yecR, Uncharacterized protein YecR, Escherichia coli [P76308]

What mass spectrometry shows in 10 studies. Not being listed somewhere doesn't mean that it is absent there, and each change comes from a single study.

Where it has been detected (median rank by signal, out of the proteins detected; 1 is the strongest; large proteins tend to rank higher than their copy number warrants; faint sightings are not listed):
* cultured cells: #1500 of 2400 (7 studies, 720 to 1700)

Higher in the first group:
* Escherichia coli W3110 Δrha cells carrying a rhamnose-inducible expression vector, grown in LB | periplasmic hGH production (DsbA signal peptide) vs empty vector | quantified only in DsbA-hGH (n=3)
* Escherichia coli ATCC 25922 grown to early stationary phase in Mueller-Hinton broth | nitroxoline-resistant mutant M7 vs wild type | 3.1× (n=4)
* Escherichia coli K-12 MG1655 cells in late stationary phase LB culture | tsp deletion vs wild type | 1.6× (n=3)

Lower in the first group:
* Escherichia coli BLR(DE3) cells grown in Luria Bertani broth | stationary phase (22 h) vs exponential phase (3 h) | 16× (n=5)
* Escherichia coli BW25113 cells grown in Mueller Hinton broth, stationary phase | tolC ybjP double deletion vs wild type, stationary phase | quantified only in WT stationary (n=3)